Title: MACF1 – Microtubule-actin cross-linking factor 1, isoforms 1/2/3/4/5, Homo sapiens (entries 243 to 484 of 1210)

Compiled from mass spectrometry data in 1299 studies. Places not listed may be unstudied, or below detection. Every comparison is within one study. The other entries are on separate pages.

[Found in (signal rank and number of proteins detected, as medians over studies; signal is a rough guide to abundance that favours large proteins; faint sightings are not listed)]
* left ventricle myocardium; #430 of 2700 (1 study)
* RMG-1 cells; #420 of 2500 (1 study)
* platelets; #480 of 3300 (6 studies, 260 to 1200)
* IMR-32 cells; #470 of 3200 (1 study)
* PNT1A cells; #610 of 5300 (1 study)
* A431/CCKBR cells; #510 of 3500 (1 study)
* cardiac microtissue; #490 of 3300 (1 study)
* urothelial tumor cells; #520 of 3700 (1 study)
* OCI-AML5 cells; #660 of 5900 (1 study)
* neuroblastoma cells; #450 of 2700 (2 studies, 76 to 830)
* PANC-1 and stellate cell co-culture; #410 of 2200 (1 study)
* perirhinal cortex; #620 of 4900 (1 study)
* myotubes; #440 of 2500 (3 studies, 150 to 790)
* Calu-3 cells (Homo sapiens with Severe acute respiratory syndrome coronavirus 2); #760 of 7400 (4 studies, 22 to 1700)
* LPS141 cells; #720 of 6600 (1 study)
* BT-474 cells; #680 of 5800 (4 studies, 98 to 2600)
* metastatic pancreatic ductal adenocarcinoma tumor; #740 of 7000 (1 study)
* CA1 region of hippocampus; #650 of 5300 (1 study)
* aortic endothelial cells; #700 of 6100 (2 studies, 94 to 1300)
* HaCaT cells; #750 of 7100 (4 studies, 110 to 2600)
* thyroid; #390 of 1900 (2 studies, 70 to 720)
* interventricular septum; #670 of 5400 (1 study)
* DKFZ-BT66 cells; #690 of 5700 (1 study)
* HT-1080 cells; #730 of 6200 (4 studies, 130 to 1600)
* UPMM3 cells; #530 of 3200 (1 study)
* peripheral blood leukemia cells; #700 of 5600 (3 studies, 670 to 750)
* Panc-1 cells; #700 of 5600 (8 studies, middle half 510 to 1200)
* glioma stem cells; #790 of 7000 (3 studies, 690 to 2300)
* glioblastoma cells; #750 of 6400 (5 studies, 18 to 1500)
* NCI-H292 cells; #730 of 6000 (1 study)
* induced pluripotent stem cells; #800 of 7000 (20 studies, middle half 280 to 1500)
* 293T cells; #840 of 7600 (1 study)
* kidney cortex; #660 of 4600 (2 studies, 240 to 1100)
* skin mast cells; #520 of 2900 (1 study)
* MOLT-16 cells; #560 of 3400 (1 study)
* Mono-Mac-6 cells; #750 of 6000 (1 study)
* RCC4 cells; #780 of 6300 (1 study)
* hippocampus; #630 of 4100 (4 studies, 280 to 1200)
* blastocyst; #740 of 5800 (1 study)
* MM6 cells; #750 of 5900 (1 study)
* HSMM-C3 cells; #630 of 4100 (1 study)
* induced regulatory T cells; #580 of 3500 (1 study)
* peripheral blood AML blasts; #730 of 5500 (1 study)
* induced neurons; #760 of 5900 (5 studies, 180 to 1300)
* 293T cells (Homo sapiens with Severe acute respiratory syndrome coronavirus 2); #860 of 7600 (1 study)
* intestinal epithelial cell monolayers; #740 of 5500 (1 study)
* melanoma; #850 of 7300 (3 studies, 240 to 3200)
* enteroids; #790 of 6300 (1 study)
* ACHN cells; #580 of 3400 (1 study)
* retina; #640 of 4100 (2 studies, 150 to 1100)
* CD34+ bone marrow cells; #650 of 4100 (1 study)
* hepatic progenitor cells; #590 of 3400 (1 study)
* PLB-985 cells; #780 of 5900 (1 study)
* kidney tubules; #720 of 5000 (1 study)
* entorhinal cortex; #710 of 4800 (1 study)
* ECRF24 cells; #590 of 3300 (1 study)
* RPE1 cells; #630 of 3800 (4 studies, 160 to 1400)
* cerebral cortex; #700 of 4600 (6 studies, 180 to 1700)
* MKN45 cells; #510 of 2400 (1 study)
* foreskin fibroblasts; #570 of 3000 (3 studies, 27 to 1100)
* PSN1 cells; #990 of 8900 (1 study)
* pancreatic tumor; #750 of 5100 (4 studies, 280 to 1400)
* THP-1 cells (Homo sapiens with Mycobacterium marinum); #580 of 3100 (1 study)
* MUTZ-3 cells; #680 of 4200 (1 study)
* SUIT-2 cells; #510 of 2300 (2 studies, 500 to 510)
* thoracic aorta; #880 of 6800 (1 study)
* SK-N-BE(2) cells (Homo sapiens with Human alphaherpesvirus 3); #800 of 5600 (1 study)
* right atrium; #780 of 5200 (2 studies, 390 to 1200)
* gastric cancer cell lines; #930 of 7500 (1 study)
* MDA-MB-231 cells; #710 of 4300 (36 studies, middle half 130 to 1400)
* MIA PaCa-2 cells; #780 of 5200 (10 studies, middle half 500 to 1200)
* gingival epithelial cells; #370 of 1100 (1 study)
* H9 embryonic stem cells; #740 of 4600 (1 study)
* lung endothelial cells; #1000 of 8500 (1 study)
* peripheral blood leukocytes; #700 of 4100 (1 study)
* THP-1 macrophages; #770 of 4900 (7 studies, 20 to 3400)
* AML blasts; #840 of 5800 (2 studies, 520 to 1200)
* cardiac fibroblasts; #550 of 2400 (1 study)
* HEK293T cells (Homo sapiens with Severe acute respiratory syndrome coronavirus 2); #810 of 5200 (1 study)
* pancreatic stroma; #820 of 5300 (1 study)
* white matter; #570 of 2600 (5 studies, 96 to 1100)
* Ewing sarcoma cells; #960 of 7300 (1 study)
* QH cells; #670 of 3500 (1 study)
* SiHa cells (Homo sapiens with Human papillomavirus type 16); #710 of 3900 (1 study)
* coronary artery endothelial cells; #710 of 3900 (4 studies, 36 to 1600)
* BT12 cells; #550 of 2400 (1 study)
* Calu-3 cells; #980 of 7400 (2 studies, 290 to 1700)
* SW620 cells; #930 of 6700 (4 studies, 330 to 1900)
* high-grade glioma; #670 of 3500 (2 studies, 220 to 1100)
* lung; #610 of 2900 (10 studies, middle half 320 to 750)
* pancreatic stellate cells; #600 of 2800 (2 studies, 330 to 870)
* anterior lens capsule; #860 of 5500 (1 study)
* KM12SM cells; #950 of 6700 (1 study)
* placental villi; #660 of 3200 (1 study)
* placental villi (Homo sapiens with Zika virus); #660 of 3200 (1 study)
* HD-MB03 cells; #770 of 4300 (2 studies, 470 to 1100)
* A549 cells; #940 of 6400 (24 studies, middle half 520 to 2100)
* neural progenitor cells; #890 of 5700 (5 studies, 460 to 2900)
* Flp-In 293 cells; #1000 of 7700 (1 study)
* skin fibroblasts; #740 of 3900 (8 studies, middle half 640 to 1600)
* umbilical vein endothelial cells; #760 of 4100 (6 studies, 510 to 1900)
* HPDE cells; #600 of 2500 (1 study)
* medulla oblongata; #640 of 2900 (1 study)
* CD8+ CAR-T cells; #950 of 6400 (1 study)
* cholangiocytes; #1000 of 7500 (1 study)
* HCT116 cells; #910 of 5700 (28 studies, middle half 570 to 1300)
* skeletal muscle fibers; #640 of 2800 (2 studies, 470 to 800)
* LN-229 cells; #390 of 1100 (1 study)
* HPAC cells; #590 of 2400 (3 studies, 170 to 1200)
* cervical squamous cell carcinoma cells; #970 of 6300 (1 study)
* RD cells; #1100 of 7700 (2 studies, 380 to 1800)
* UPMM2 cells; #670 of 3000 (1 study)
* meibomian gland carcinoma cells; #760 of 3800 (1 study)
* HL-60 cells; #940 of 5800 (2 studies, 53 to 1800)
* kidney endothelial cells; #1100 of 8500 (1 study)
* MM.1S cells; #940 of 5600 (8 studies, middle half 560 to 2000)
* HepaRG cells; #530 of 1800 (1 study)
* A1847 cells; #840 of 4400 (1 study)
* SK-OV-3 cells; #840 of 4400 (4 studies, 790 to 2100)
* trophectoderm-like cells; #1200 of 8600 (1 study)
* A549 cells (Homo sapiens with Severe acute respiratory syndrome coronavirus 2); #810 of 4100 (4 studies, 380 to 1400)
* SK-MEL-28 cells; #1100 of 7000 (2 studies, 320 to 1800)
* esophagus; #740 of 3400 (5 studies, 540 to 1800)
* Ishikawa cells; #1100 of 6800 (1 study)
* cortical plate; #650 of 2600 (1 study)
* cardiac endothelial cells; #1200 of 8400 (1 study)
* primary hepatocytes; #950 of 5400 (2 studies, 61 to 1800)
* epidermis of skin equivalent; #780 of 3700 (1 study)
* PL-21 cells; #1000 of 5700 (1 study)
* blood outgrowth endothelial cells; #1200 of 8300 (1 study)
* astrocytes; #840 of 4000 (3 studies, 93 to 1200)
* neural stem cell spheroids; #690 of 2600 (1 study)
* CD4+ T cells; #1200 of 7700 (3 studies, 460 to 1300)
* brain; #890 of 4500 (4 studies, 370 to 1500)
* EA.hy926 cells; #1200 of 7900 (2 studies, 1100 to 1300)
* podocytes; #690 of 2700 (2 studies, 610 to 780)
* NCI-H2030 cells; #1000 of 5600 (2 studies, 680 to 1300)
* VL-17A cells; #1100 of 6100 (1 study)
* oral squamous cell carcinoma; #910 of 4600 (1 study)
* naive pluripotent stem cells; #890 of 4300 (1 study)
* RPMI-8226 cells; #1100 of 6200 (2 studies, 390 to 1800)
* neuroepithelial stem cells; #780 of 3200 (1 study)
* Expi293F cells; #800 of 3400 (1 study)
* HUVEC; #1100 of 6000 (7 studies, 50 to 1400)
* SK-HEP-1 cells; #830 of 3600 (1 study)
* SeAx cells; #810 of 3500 (1 study)
* B cells; #740 of 2900 (3 studies, 38 to 2000)
* KM12C cells; #1100 of 6800 (1 study)
* BxPC-3 cells; #800 of 3300 (3 studies, 620 to 800)
* iPSC-derived neurons; #1100 of 6800 (6 studies, 250 to 1700)
* iPSC-derived cortical neurons; #1000 of 5500 (2 studies, 20 to 2000)
* SCC13 cells; #910 of 4400 (1 study)
* SEM cells; #1200 of 8100 (1 study)
* brain endothelial cells; #1300 of 8500 (1 study)
* HSB-2 cells; #800 of 3300 (1 study)
* T cells; #860 of 3900 (6 studies, 400 to 1800)
* lung tumor; #960 of 4700 (5 studies, 42 to 2800)
* neural stem cells; #1300 of 8400 (2 studies, 1100 to 1400)
* SCaBER cells; #1000 of 5400 (1 study)
* lymphoma cell lines; #1300 of 9100 (1 study)
* H4 cells; #1000 of 5100 (1 study)
* NCI-H23 cells; #1000 of 5400 (2 studies, 540 to 1500)
* MRC-5 cells; #690 of 2400 (2 studies, 510 to 870)
* iris; #740 of 2800 (1 study)
* memory T cells; #1000 of 5500 (1 study)
* tumor-associated macrophages; #960 of 4700 (2 studies, 780 to 1100)
* temporal cortex; #980 of 4800 (2 studies, 900 to 1100)
* HEL cells; #1100 of 5500 (1 study)
* fibroblasts; #1100 of 5700 (6 studies, 21 to 2200)
* ovarian carcinoma; #940 of 4400 (1 study)
* UPMD2 cells; #800 of 3200 (1 study)
* 22Rv1 cells; #1000 of 5200 (5 studies, 570 to 3000)
* U-87 MG cells; #1000 of 5200 (4 studies, 330 to 1800)
* MCF10A cells; #1100 of 5600 (9 studies, middle half 330 to 1600)
* exocrine pancreas parenchyma; #1100 of 5900 (1 study)
* A375 cells; #1100 of 5900 (14 studies, middle half 610 to 1300)
* soleus muscle; #990 of 4700 (2 studies, 460 to 1500)
* limbal epithelial stem cells; #930 of 4100 (1 study)
* monocyte-derived dendritic cells; #670 of 2100 (1 study)
* pheochromocytoma cells; #880 of 3600 (1 study)
* cortical neurons; #680 of 2200 (1 study)
* Capan-2 cells; #720 of 2400 (3 studies, 580 to 1500)
* SW480 cells; #1200 of 6700 (8 studies, middle half 630 to 1300)
* BLM cells; #1300 of 7700 (1 study)
* NB1 cells; #1300 of 8300 (2 studies, 42 to 2600)
* left atrium; #1100 of 5300 (1 study)
* AC16 cells; #1200 of 6500 (2 studies, 260 to 2100)
* Caco-2 cells (Homo sapiens with Severe acute respiratory syndrome coronavirus 2); #1000 of 5100 (4 studies, 220 to 1500)
* liver endothelial cells; #1400 of 8400 (1 study)
* PEER cells; #860 of 3400 (1 study)
* substantia nigra; #1000 of 5000 (2 studies, 620 to 1500)
* BT40 cells; #1000 of 4600 (1 study)
* striatum; #430 of 840 (1 study)
* MCF-7 cells; #1100 of 5900 (23 studies, middle half 450 to 2100)
* HK-2 cells (Homo sapiens with Severe acute respiratory syndrome coronavirus 2); #980 of 4300 (1 study)
* prostate cancer cells; #1300 of 7100 (3 studies, 510 to 3000)
* bone marrow mesenchymal stromal cells; #1000 of 4800 (2 studies, 500 to 1600)
* SIG-M5 cells; #1100 of 5800 (1 study)
* hepatocyte-like cells; #850 of 3300 (1 study)
* umbilical artery; #330 of 500 (1 study)
* OCI cells; #800 of 2900 (1 study)
* patient-derived glioblastoma cells; #960 of 4100 (1 study)
* monocyte-derived macrophages; #1100 of 5700 (7 studies, 440 to 2400)
* CFPAC-1 cells; #710 of 2200 (2 studies, 690 to 730)
* 786-O cells; #660 of 1900 (2 studies, 530 to 780)
* A375R cells; #1100 of 5600 (1 study)
* JHOC-5 cells; #1300 of 6900 (2 studies, 960 to 1600)
* Purkinje cells; #880 of 3400 (1 study)
* HPAF-II cells; #790 of 2700 (3 studies, 610 to 1000)
* KMS-34 cells; #1000 of 4700 (1 study)
* skin; #820 of 2900 (11 studies, middle half 490 to 1200)
* LM3 cells; #1100 of 5300 (1 study)
* circulating osteoprogenitor cells; #820 of 2900 (1 study)
* 3D bone model; #890 of 3300 (1 study)
* SH-SY5Y cells; #1300 of 7300 (14 studies, middle half 500 to 2100)
* iPSC-derived endothelial cells; #1300 of 6700 (1 study)
* WPMY-1 cells; #860 of 3100 (1 study)
* blood platelets; #790 of 2600 (4 studies, 15 to 1300)
* liver; #1100 of 4800 (16 studies, middle half 950 to 1500)
* keratinocytes; #990 of 4100 (6 studies, 590 to 1600)
* glomeruli; #630 of 1600 (3 studies, 230 to 1400)
* frontal cortex; #960 of 3700 (5 studies, 170 to 2300)
* hCMEC/D3 cells; #900 of 3200 (1 study)
* thyroid gland; #1000 of 4100 (2 studies, 630 to 1400)
* KM12 cells; #1200 of 5500 (2 studies, 530 to 1800)
* skin dermal-epidermal junction; #480 of 920 (1 study)
* MAST109 cells; #1500 of 8700 (1 study)
* MFM223 and MDA-MB-231 cells; #1300 of 6900 (1 study)
* Hs 766T cells; #790 of 2400 (2 studies, 780 to 800)
* pancreatic tumor epithelium; #900 of 3200 (1 study)
* MOLM-13 cells; #1200 of 5800 (3 studies, 440 to 2500)
* U2OS cells; #1100 of 5000 (19 studies, middle half 410 to 1700)
* 1411H cells; #740 of 2100 (1 study)
* cerebellar white matter; #480 of 890 (1 study)
* subplate; #470 of 830 (1 study)
* NUGC-4 cells; #780 of 2300 (1 study)
* motor cortex; #900 of 3000 (1 study)
* HBLAK cells; #800 of 2400 (1 study)
* pancreatic cancer cell lines; #970 of 3500 (1 study)
* CHLA-266 cells; #860 of 2700 (1 study)
* breast; #1100 of 4200 (4 studies, 590 to 1600)
* colorectal adenoma; #1200 of 5200 (2 studies, 510 to 1900)